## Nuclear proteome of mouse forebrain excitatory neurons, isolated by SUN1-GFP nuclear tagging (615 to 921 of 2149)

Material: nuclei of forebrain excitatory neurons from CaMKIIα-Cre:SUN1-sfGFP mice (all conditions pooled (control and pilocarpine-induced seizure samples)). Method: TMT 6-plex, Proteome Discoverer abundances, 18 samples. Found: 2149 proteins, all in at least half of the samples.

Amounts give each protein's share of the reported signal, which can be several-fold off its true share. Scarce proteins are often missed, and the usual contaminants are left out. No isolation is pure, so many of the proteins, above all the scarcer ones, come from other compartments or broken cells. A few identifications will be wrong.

Rplp2, Large ribosomal subunit protein P2; 0.033%
Lsm2, U6 snRNA-associated Sm-like protein LSm2; 0.033%, annotated in: nucleus
Rps3, Small ribosomal subunit protein uS3; 0.033%, annotated in: cytoplasm and nucleus
Gm10260, Small ribosomal subunit protein uS13; 0.033%
Cwc15, Spliceosome-associated protein CWC15 homolog; 0.032%, annotated in: nucleus
Brpf1, Bromodomain and PHD finger-containing, 1; 0.032%
Utp18, U3 small nucleolar RNA-associated protein 18 homolog; 0.032%, annotated in: nucleus and nucleolus
Kri1, Protein KRI1 homolog; 0.032%
Sarnp, SAP domain-containing ribonucleoprotein; 0.032%, annotated in: nucleus
Ncor2, Nuclear receptor corepressor 2; 0.032%
Dclk1, MKIAA0369 protein; 0.032%
Senp3, Sentrin-specific protease 3; 0.032%, annotated in: nucleus and nucleolus
Rpn1, Dolichyl-diphosphooligosaccharide--protein glycosyltransferase subunit 1; 0.032%
Bcan, Brevican core protein; 0.032%, annotated in: secreted and extracellular space
Rpl28, Large ribosomal subunit protein eL28; 0.032%, annotated in: cytoplasm
Trim66, Tripartite motif-containing protein 66; 0.032%, annotated in: nucleus
Bcas1, Breast carcinoma-amplified sequence 1 homolog; 0.032%, annotated in: cytoplasm
Nifk, MKI67 FHA domain-interacting nucleolar phosphoprotein; 0.031%, annotated in: nucleus and nucleolus
Q3UWH9, Peptidyl-prolyl cis-trans isomerase; 0.031%
Morf4l1, Mortality factor 4-like protein 1; 0.031%, annotated in: nucleus
Dynll2, Dynein light chain 2, cytoplasmic; 0.031%, annotated in: cytoplasm and cytoskeleton
Rnf2, E3 ubiquitin-protein ligase RING2; 0.031%, annotated in: nucleus and cytoplasm
U2af1, Splicing factor U2AF 35 kDa subunit; 0.031%, annotated in: nucleus
Rack1, Small ribosomal subunit protein RACK1; 0.031%, annotated in: cell membrane and cytoplasm
Mrto4, mRNA turnover protein 4 homolog; 0.031%, annotated in: nucleus and nucleolus
Isy1, Pre-mRNA-splicing factor ISY1 homolog; 0.031%, annotated in: nucleus
Sf3b5, Splicing factor 3B subunit 5; 0.031%, annotated in: nucleus
Zmat2, Zinc finger matrin-type protein 2; 0.031%, annotated in: nucleus
Cbx8, Chromobox protein homolog 8; 0.031%, annotated in: nucleus and chromosome
Ebna1bp2, Probable rRNA-processing protein EBP2; 0.031%, annotated in: nucleus and nucleolus
Zfr2, Zinc finger RNA-binding protein 2; 0.031%
Srek1, Splicing regulatory glutamine/lysine-rich protein 1; 0.031%, annotated in: nucleus
Ncor1, Ncor1 protein; 0.031%
Bcl7b, B-cell CLL/lymphoma 7 protein family member B; 0.031%
Rpl30, Large ribosomal subunit protein eL30; 0.031%, annotated in: cytoplasm
Epc2, Enhancer of polycomb homolog 2; 0.031%, annotated in: nucleus
Rbfox3, RNA binding protein fox-1 homolog 3; 0.03%, annotated in: nucleus and cytoplasm
Nop10, H/ACA ribonucleoprotein complex subunit 3; 0.03%, annotated in: nucleus and nucleolus
Vps72, Vacuolar protein sorting-associated protein 72 homolog; 0.03%, annotated in: nucleus
rps14, Ribosomal protein S14; 0.03%
Myo5a, Unconventional myosin-Va; 0.03%
Rps9, Small ribosomal subunit protein uS4; 0.03%, annotated in: cytoplasm and nucleus
Rrp9, U3 small nucleolar RNA-interacting protein 2; 0.03%, annotated in: nucleus and nucleolus
Zfp326, Zinc finger protein 326; 0.03%
Immt, MICOS complex subunit Mic60; 0.03%, annotated in: mitochondrion
Kdm5a, Lysine-specific demethylase 5A; 0.03%, annotated in: nucleus and nucleolus
Ints8, Integrator complex subunit 8; 0.03%, annotated in: nucleus and chromosome
Ncoa6, Nuclear receptor coactivator 6; 0.03%
Thoc3, THO complex subunit 3; 0.03%, annotated in: nucleus
Kat2a, Putative uncharacterized protein; 0.03%
Cnp, 2',3'-cyclic-nucleotide 3'-phosphodiesterase; 0.029%, annotated in: membrane and melanosome
Vapa, Vesicle-associated membrane protein-associated protein A; 0.029%, annotated in: endoplasmic reticulum and cell membrane
Lig3, DNA ligase; 0.029%
Rbm8a, RNA-binding protein 8A; 0.029%, annotated in: nucleus and cytoplasm
Ash2l, Set1/Ash2 histone methyltransferase complex subunit ASH2; 0.029%, annotated in: nucleus
Nsd2, Histone-lysine N-methyltransferase NSD2; 0.029%, annotated in: nucleus and chromosome
Utp15, U3 small nucleolar RNA-associated protein 15 homolog; 0.029%, annotated in: nucleus and nucleolus
Zmym3, Zinc finger MYM-type protein 3; 0.029%, annotated in: nucleus
Rps11, Putative uncharacterized protein; 0.029%
Nup214, Nuclear pore complex protein Nup214; 0.029%, annotated in: nucleus and nuclear pore complex
Brix1, Ribosome biogenesis protein BRX1 homolog; 0.029%, annotated in: nucleus and nucleolus
Ice1, Little elongation complex subunit 1; 0.029%, annotated in: nucleus and cajal body
Ash1l, Histone-lysine N-methyltransferase ASH1L; 0.029%, annotated in: nucleus and cell junction
Utp4, Putative uncharacterized protein; 0.029%
Kdm5b, Lysine-specific demethylase 5B; 0.029%, annotated in: nucleus
Terf2ip, Telomeric repeat-binding factor 2-interacting protein 1; 0.028%, annotated in: nucleus and cytoplasm
Cirbp, Cold-inducible RNA-binding protein; 0.028%, annotated in: nucleus and nucleoplasm
Rpl23a-ps3, Uncharacterized protein; 0.028%
Ngdn, Neuroguidin; 0.028%, annotated in: nucleus and nucleolus
Cbx4, E3 SUMO-protein ligase CBX4; 0.028%, annotated in: nucleus
Wdr75, WD repeat-containing protein 75; 0.028%, annotated in: nucleus and nucleolus
Wdr43, WD repeat-containing protein 43; 0.028%, annotated in: nucleus and nucleolus
Sumo1, Small ubiquitin-related modifier 1; 0.028%, annotated in: nucleus and cytoplasm
Vim, Vimentin; 0.028%, annotated in: cytoplasm and cytoskeleton
Tbl1xr1, F-box-like/WD repeat-containing protein TBL1XR1; 0.028%, annotated in: nucleus
Nol6, Nucleolar protein 6; 0.028%, annotated in: nucleus and nucleolus
Pwp2, Periodic tryptophan protein 2 homolog; 0.028%, annotated in: nucleus and nucleolus
Rplp0, Large ribosomal subunit protein uL10; 0.028%, annotated in: nucleus and cytoplasm
Synpo, Synaptopodin; 0.028%, annotated in: cytoplasm and cytoskeleton
Med16, Mediator of RNA polymerase II transcription subunit 16; 0.028%
Rbfox2, RNA binding protein fox-1 homolog 2; 0.028%, annotated in: nucleus and cytoplasm
Ehmt2, Histone-lysine N-methyltransferase EHMT2; 0.028%, annotated in: nucleus and chromosome
Taf6, Transcription initiation factor TFIID subunit 6; 0.028%, annotated in: nucleus
Moap1, Modulator of apoptosis 1; 0.027%, annotated in: cytoplasm and cytosol
Hira, Protein HIRA; 0.027%, annotated in: nucleus and pml body
Med13, Mediator of RNA polymerase II transcription subunit 13; 0.027%, annotated in: nucleus
Rps10, Small ribosomal subunit protein eS10; 0.027%, annotated in: cytoplasm and nucleus
Csnk2a2, Casein kinase II subunit alpha'; 0.027%, annotated in: nucleus and cytoplasm
Msl1, Male-specific lethal 1 homolog; 0.027%, annotated in: nucleus and nucleoplasm
Xrn2, 5'-3' exoribonuclease 2; 0.027%, annotated in: nucleus and nucleolus
Med23, Mediator of RNA polymerase II transcription subunit 23; 0.027%
Bysl, Bystin; 0.027%, annotated in: cytoplasm and nucleus
Znf280c, Zinc finger protein 280C; 0.027%, annotated in: nucleus
Mlf2, Putative uncharacterized protein; 0.027%
Exosc10, Exosome complex component 10; 0.027%, annotated in: cytoplasm and nucleus
Znf629, Zinc finger protein 629; 0.026%, annotated in: nucleus
Cpsf3, Putative uncharacterized protein; 0.026%
Yeats2, YEATS domain-containing protein 2; 0.026%, annotated in: nucleus
Akap8l, A kinase (PRKA) anchor protein 8-like; 0.026%
Sap130, Histone deacetylase complex subunit SAP130; 0.026%
Rbm45, RNA-binding protein 45; 0.026%, annotated in: cytoplasm and nucleus
Camk2d, Calcium/calmodulin-dependent protein kinase type II subunit delta; 0.026%
Zfp788, Zinc finger protein 788; 0.026%
Dcaf13, DDB1- and CUL4-associated factor 13; 0.026%, annotated in: nucleus and nucleolus
Sympk, Symplekin; 0.026%, annotated in: cytoplasm and cytoskeleton
Srsf9, Serine/arginine-rich splicing factor 9; 0.026%, annotated in: nucleus
Brpf3, Bromodomain and PHD finger-containing protein 3; 0.026%, annotated in: nucleus
Syn1, Synapsin-1; 0.026%, annotated in: synapse and Golgi
Rpl26, Large ribosomal subunit protein uL24; 0.026%, annotated in: cytoplasm
Gm43951, RIKEN cDNA 4933427D14 gene; 0.026%
Ints12, Integrator complex subunit 12; 0.026%, annotated in: nucleus
Dpf1, Zinc finger protein neuro-d4; 0.026%, annotated in: cytoplasm and nucleus
Ddx24, ATP-dependent RNA helicase DDX24; 0.026%
Gnl3, Putative uncharacterized protein; 0.026%
Rbm26, RNA-binding protein 26; 0.025%
Nol10, Putative uncharacterized protein; 0.025%
Flywch1, FLYWCH-type zinc finger-containing protein 1; 0.025%, annotated in: nucleus and chromosome
Ktn1, Kinectin; 0.025%
Snrpd1, Small nuclear ribonucleoprotein Sm D1; 0.025%, annotated in: cytoplasm and cytosol
Ints4, Integrator complex subunit 4; 0.025%, annotated in: nucleus and cytoplasm
Rsrc2, Arginine/serine-rich coiled-coil protein 2; 0.025%
Rbm6, RNA-binding motif protein 6; 0.025%
Zbtb7a, Zbtb7a protein; 0.025%
2310022A10Rik, RIKEN cDNA 2310022A10 gene; 0.025%
Zbtb38, CtBP-interacting BTB zinc finger protein; 0.025%
Mcm3ap, Germinal-center associated nuclear protein; 0.025%, annotated in: cytoplasm and nucleus
Dnmt3a, DNA (cytosine-5)-methyltransferase 3A; 0.025%, annotated in: nucleus and chromosome
Ctdspl2, CTD small phosphatase-like protein 2; 0.025%
Ss18l1, Calcium-responsive transactivator; 0.024%, annotated in: nucleus and chromosome
Taf9, Transcription initiation factor TFIID subunit 9; 0.024%, annotated in: nucleus
Phrf1, PHD and RING finger domain-containing protein 1; 0.024%
Eny2, Transcription and mRNA export factor ENY2; 0.024%, annotated in: nucleus and nucleoplasm
Actn1, Alpha-actinin-1; 0.024%, annotated in: cytoplasm and cytoskeleton
Ccar2, Cell cycle and apoptosis regulator protein 2; 0.024%, annotated in: nucleus and cytoplasm
Tbl3, Transducin beta-like protein 3; 0.024%, annotated in: nucleus and nucleolus
Cdk2ap1, Cyclin-dependent kinase 2-associated protein 1; 0.024%, annotated in: nucleus and chromosome
Ints7, Integrator complex subunit 7; 0.024%
Atp1a1, Sodium/potassium-transporting ATPase subunit alpha-1; 0.024%, annotated in: cell membrane and basolateral cell membrane
Map1a, Microtubule-associated protein 1A; 0.024%
Ercc3, General transcription and DNA repair factor IIH helicase/translocase subunit XPB; 0.024%, annotated in: nucleus
Alyref2, Aly/REF export factor 2; 0.024%
Fip1l1, Pre-mRNA 3'-end-processing factor FIP1; 0.024%, annotated in: nucleus
Znf318, Zinc finger protein 318; 0.024%, annotated in: nucleus
Kpna6, Importin subunit alpha-7; 0.024%, annotated in: cytoplasm
Top1mt, DNA topoisomerase I, mitochondrial; 0.024%, annotated in: mitochondrion
Rpl18, Large ribosomal subunit protein eL18; 0.024%, annotated in: cytoplasm and cytosol
Nol9, Polynucleotide 5'-hydroxyl-kinase NOL9; 0.024%, annotated in: nucleus and nucleolus
Rsbn1, Lysine-specific demethylase 9; 0.024%, annotated in: nucleus
Ptn, Pleiotrophin; 0.024%, annotated in: secreted
Vrk1, Serine/threonine-protein kinase VRK1; 0.024%, annotated in: nucleus and cytoplasm
Gle1, mRNA export factor GLE1; 0.023%, annotated in: nucleus and cytoplasm
Cdkl5, Cyclin-dependent kinase-like 5; 0.023%
Ikzf5, Zinc finger protein Pegasus; 0.023%, annotated in: nucleus
Ap2s1, AP-2 complex subunit sigma; 0.023%, annotated in: cell membrane and membrane
Bicra, BRD4-interacting chromatin-remodeling complex-associated protein; 0.023%, annotated in: nucleus
Ubl5, Ubiquitin-like protein 5; 0.023%, annotated in: cytoplasm and nucleus
Znf687, Zinc finger protein 687; 0.023%, annotated in: cytoplasm and nucleus
Thoc6, THO complex subunit 6 homolog; 0.023%, annotated in: nucleus
Polr2c, DNA-directed RNA polymerase II subunit RPB3; 0.023%, annotated in: nucleus
Leo1, RNA polymerase-associated protein LEO1; 0.023%, annotated in: nucleus
Abcf1, ATP-binding cassette sub-family F member 1; 0.023%, annotated in: cytoplasm and nucleus
Men1, Menin; 0.023%
Dst, Dystonin; 0.023%
Ing3, Inhibitor of growth protein 3; 0.023%, annotated in: nucleus
Spty2d1, Protein SPT2 homolog; 0.023%, annotated in: nucleus and nucleolus
Wrnip1, ATPase WRNIP1; 0.023%, annotated in: nucleus and cytoplasm
Atp1a2, Sodium/potassium-transporting ATPase subunit alpha; 0.023%
Brms1l, Breast cancer metastasis-suppressor 1-like protein; 0.023%, annotated in: nucleus
Fnbp4, Formin binding protein 4; 0.023%
Eef1a1, Elongation factor 1-alpha 1; 0.023%, annotated in: cytoplasm and nucleus
Csnk1e, Casein kinase I isoform epsilon; 0.023%, annotated in: cytoplasm and nucleus
Nefh, Neurofilament heavy polypeptide; 0.023%, annotated in: cytoplasm and cytoskeleton
Nfrkb, Nuclear factor related to kappa-B-binding protein; 0.022%, annotated in: nucleus
Nhp2, H/ACA ribonucleoprotein complex subunit 2; 0.022%, annotated in: nucleus and nucleolus
Hmgxb4, HMG box domain containing 4; 0.022%
Setd1a, Histone-lysine N-methyltransferase SETD1A; 0.022%, annotated in: nucleus and chromosome
Med12, Mediator of RNA polymerase II transcription subunit 12; 0.022%, annotated in: nucleus
Baz2a, Bromodomain adjacent to zinc finger domain protein 2A; 0.022%, annotated in: nucleus and nucleolus
Srcin1, SRC kinase-signaling inhibitor 1; 0.022%
Tbl1x, F-box-like/WD repeat-containing protein TBL1X; 0.022%, annotated in: nucleus
Ercc2, General transcription and DNA repair factor IIH helicase subunit XPD; 0.022%, annotated in: nucleus and cytoplasm
Cdk12, Cyclin-dependent kinase 12; 0.022%, annotated in: nucleus
Rpl35a, Large ribosomal subunit protein eL33; 0.022%, annotated in: cytoplasm
Nova1, RNA-binding protein Nova-1; 0.022%, annotated in: nucleus
Rprd1b, Regulation of nuclear pre-mRNA domain-containing protein 1B; 0.022%, annotated in: nucleus
Phf6, PHD finger protein 6; 0.022%, annotated in: nucleus and nucleolus
Nup88, Nuclear pore complex protein Nup88; 0.022%, annotated in: nucleus and nuclear pore complex
Rps5, Small ribosomal subunit protein uS7; 0.022%, annotated in: cytoplasm and nucleus
L3mbtl3, Lethal(3)malignant brain tumor-like protein 3; 0.022%, annotated in: nucleus
Slc25a12, Electrogenic aspartate/glutamate antiporter SLC25A12, mitochondrial; 0.022%, annotated in: mitochondrion
Syt1, Synaptotagmin-1; 0.022%, annotated in: cytoplasmic vesicle and secretory vesicle membrane
Camk2g, Calcium/calmodulin-dependent protein kinase type II subunit gamma; 0.022%, annotated in: sarcoplasmic reticulum membrane
Rps25, Small ribosomal subunit protein eS25; 0.022%, annotated in: cytoplasm
Sec13, Protein SEC13 homolog; 0.021%, annotated in: cytoplasmic vesicle and copii-coated vesicle membrane
Dnajc8, DnaJ homolog subfamily C member 8; 0.021%, annotated in: nucleus
Rps13, Small ribosomal subunit protein uS15; 0.021%, annotated in: cytoplasm and nucleus
Cdc27, Cell division cycle protein 27 homolog; 0.021%, annotated in: nucleus and cytoplasm
Zfp62, Zinc finger protein 62; 0.021%, annotated in: nucleus
Sumo2, Small ubiquitin-related modifier 2; 0.021%, annotated in: nucleus and pml body
Ints10, Integrator complex subunit 10; 0.021%
Rps7, Small ribosomal subunit protein eS7; 0.021%, annotated in: cytoplasm and cytoskeleton
Kdm2a, F-box and leucine-rich repeat protein 11; 0.021%
Junb, Transcription factor JunB; 0.021%, annotated in: nucleus
Ppwd1, Peptidylprolyl isomerase domain and WD repeat-containing protein 1; 0.021%, annotated in: nucleus
Ppie, Peptidyl-prolyl cis-trans isomerase E; 0.021%, annotated in: nucleus
Pabpc4, Polyadenylate-binding protein; 0.021%
Rpl19, Large ribosomal subunit protein eL19; 0.021%, annotated in: cytoplasm
Rps24, 40S ribosomal protein S24; 0.021%
Rpl23, Large ribosomal subunit protein uL14; 0.021%, annotated in: cytoplasm
Polr2g, DNA-directed RNA polymerase II subunit RPB7; 0.021%, annotated in: nucleus
Epc1, Enhancer of polycomb homolog 1; 0.021%, annotated in: nucleus and cytoplasm
Arl6ip4, ADP-ribosylation factor-like protein 6-interacting protein 4; 0.021%, annotated in: nucleus and nucleolus
Utp6, U3 small nucleolar RNA-associated protein 6 homolog; 0.021%, annotated in: nucleus and nucleolus
Sap30bp, SAP30-binding protein; 0.021%, annotated in: nucleus
Anapc7, Anaphase-promoting complex subunit 7; 0.021%, annotated in: cytoplasm and cytoskeleton
Mphosph10, U3 small nucleolar ribonucleoprotein protein MPP10; 0.021%, annotated in: nucleus and nucleolus
Pcf11, Pre-mRNA cleavage complex 2 protein Pcf11; 0.02%, annotated in: nucleus
Rcor1, REST corepressor 1; 0.02%, annotated in: nucleus
Mapt, Microtubule-associated protein; 0.02%
Nsa2, Ribosome biogenesis protein NSA2 homolog; 0.02%, annotated in: nucleus and nucleolus
Rps12, Small ribosomal subunit protein eS12; 0.02%, annotated in: nucleus and nucleolus
Prmt1, Protein arginine N-methyltransferase 1; 0.02%, annotated in: nucleus and nucleoplasm
Gtf2h2, General transcription factor II H, polypeptide 2, isoform CRA_a; 0.02%
Rexo4, RNA exonuclease 4; 0.02%, annotated in: nucleus and nucleolus
Gm10020, Ribosomal protein L15; 0.02%
Trim33, E3 ubiquitin-protein ligase TRIM33; 0.02%, annotated in: nucleus
Kpna3, Importin subunit alpha-4; 0.02%, annotated in: cytoplasm and nucleus
Med4, Mediator of RNA polymerase II transcription subunit 4; 0.02%, annotated in: nucleus
Rcl1, RNA 3'-terminal phosphate cyclase-like protein; 0.02%, annotated in: nucleus and nucleolus
Smpd4, Sphingomyelin phosphodiesterase 4; 0.02%, annotated in: endoplasmic reticulum and Golgi
Sap30l, Histone deacetylase complex subunit SAP30L; 0.02%, annotated in: nucleus and nucleolus
Chd6, Chromodomain-helicase-DNA-binding protein 6; 0.02%, annotated in: nucleus and nucleoplasm
Med22, Mediator of RNA polymerase II transcription subunit 22; 0.02%, annotated in: nucleus
Bud13, BUD13 homolog; 0.02%, annotated in: nucleus
Cactin, Splicing factor Cactin; 0.019%, annotated in: nucleus and cytoplasm
Purg, Purine-rich element-binding protein gamma; 0.019%, annotated in: nucleus
Nfib, Nuclear factor 1 B-type; 0.019%, annotated in: nucleus
Rpl14, Putative uncharacterized protein; 0.019%
Cdkn2aip, CDKN2A-interacting protein; 0.019%, annotated in: nucleus and nucleoplasm
Tox4, MKIAA0737 protein; 0.019%
Kat8, Histone acetyltransferase; 0.019%
Arntl, Aryl hydrocarbon receptor nuclear translocator-like protein 1; 0.019%
Nfic, Nuclear factor 1 C-type; 0.019%, annotated in: nucleus
Rps20, Small ribosomal subunit protein uS10; 0.019%, annotated in: cytoplasm
Scaf4, SR-related and CTD-associated factor 4; 0.019%, annotated in: nucleus
Kat6b, Histone acetyltransferase KAT6B; 0.019%, annotated in: nucleus
Pphln1, Periphilin 1, isoform CRA_a; 0.019%
Cpsf2, Cleavage and polyadenylation specificity factor subunit 2; 0.019%, annotated in: nucleus
Skp1, S-phase kinase-associated protein 1; 0.019%
Gnl2, Putative uncharacterized protein; 0.019%
Hdac3, Histone deacetylase 3; 0.019%, annotated in: nucleus and chromosome
Zfp236, Zinc finger protein 236; 0.019%
Nfia, Nuclear factor 1 A-type; 0.019%, annotated in: nucleus
Ddx10, Probable ATP-dependent RNA helicase DDX10; 0.019%, annotated in: cytoplasm and nucleus
Bacc1, BPTF-associated chromatin complex component 1; 0.019%, annotated in: nucleus
Tasor2, Protein TASOR 2; 0.019%
Taf9b, Transcription initiation factor TFIID subunit 9B; 0.019%
Smarcd2, SWI/SNF-related matrix-associated actin-dependent regulator of chromatin subfamily D member 2; 0.019%, annotated in: nucleus
Zfp292, Zinc finger protein 292; 0.018%, annotated in: nucleus
Nktr, NK-tumor recognition protein; 0.018%, annotated in: cell membrane
Taf4, TATA-box-binding protein-associated factor 4; 0.018%
Rif1, Telomere-associated protein RIF1; 0.018%, annotated in: nucleus and chromosome
Zfx, Zinc finger X-chromosomal protein; 0.018%, annotated in: nucleus
Neurod2, Neurogenic differentiation factor 2; 0.018%, annotated in: nucleus
Ints5, Integrator complex subunit 5; 0.018%, annotated in: nucleus and cytoplasm
Gtf3c5, General transcription factor 3C polypeptide 5; 0.018%, annotated in: nucleus
Rlf, Rearranged L-myc fusion sequence; 0.018%
Rps17, Putative uncharacterized protein; 0.018%
Tcf4, Transcription factor 4; 0.018%, annotated in: nucleus
Atp5f1a, ATP synthase F(1) complex subunit alpha, mitochondrial; 0.018%, annotated in: mitochondrion and cell membrane
Ino80, Chromatin-remodeling ATPase INO80; 0.018%, annotated in: cytoplasm and nucleus
Ncan, Neurocan core protein; 0.018%
Slu7, Pre-mRNA-splicing factor SLU7; 0.018%, annotated in: nucleus and cytoplasm
Ube2i, SUMO-conjugating enzyme UBC9; 0.018%, annotated in: nucleus and cytoplasm
Btbd8, BTB/POZ domain-containing protein 8; 0.018%, annotated in: cell projection and axon
Eed, Polycomb protein EED; 0.018%, annotated in: nucleus and chromosome
Fam98a, Protein FAM98A; 0.018%
Noc3l, Nucleolar complex protein 3 homolog; 0.018%, annotated in: nucleus and nucleolus
Epb41l2, Erythrocyte protein band 4.1-like 2; 0.018%
Zkscan16, Zinc finger with KRAB and SCAN domains 16; 0.018%
Gm10036, Uncharacterized protein; 0.018%
Gtf3c3, General transcription factor IIIC, polypeptide 3; 0.018%
Ddx47, Probable ATP-dependent RNA helicase DDX47; 0.018%, annotated in: nucleus and nucleolus
Q3THJ6, Uncharacterized protein; 0.018%
Trim3, Tripartite motif-containing protein 3; 0.018%, annotated in: cytoplasm and early endosome
Ago2, Protein argonaute-2; 0.018%, annotated in: cytoplasm and p-body
Hmga2, High mobility group protein HMGI-C; 0.018%, annotated in: nucleus
Kdm6a, Lysine-specific demethylase 6A; 0.018%, annotated in: nucleus
Chd8, Chromodomain-helicase-DNA-binding protein 8; 0.018%, annotated in: nucleus
Med8, Mediator of RNA polymerase II transcription subunit 8; 0.018%, annotated in: nucleus
Csnk1d, Casein kinase 1, delta, isoform CRA_b; 0.018%
Rpl21, Large ribosomal subunit protein eL21; 0.018%, annotated in: cytoplasm and cytosol
Smc6, Structural maintenance of chromosomes protein 6; 0.018%, annotated in: nucleus and chromosome
Znf385b, Zinc finger protein 385B; 0.018%, annotated in: nucleus
Rbmx2, RNA-binding motif protein, X-linked 2; 0.018%, annotated in: nucleus
Gria4, AMPA-selective glutamate receptor 4 flop type; 0.018%
Gria3, Gria3 protein; 0.017%
Rae1, mRNA export factor; 0.017%, annotated in: cytoplasm and nucleus
Brd9, Bromodomain-containing protein 9; 0.017%
Rpl31, Large ribosomal subunit protein eL31; 0.017%, annotated in: cytoplasm
Lsm7, U6 snRNA-associated Sm-like protein LSm7; 0.017%, annotated in: nucleus
Rpl32, Large ribosomal subunit protein eL32; 0.017%, annotated in: cytoplasm
Actn4, Alpha-actinin-4; 0.017%
Rpsa, Laminin receptor; 0.017%
Rbm42, RNA-binding protein 42; 0.017%, annotated in: nucleus and cytoplasm
Wdr46, WD repeat-containing protein 46; 0.017%, annotated in: nucleus and nucleolus
Fam120c, Family with sequence similarity 120, member C; 0.017%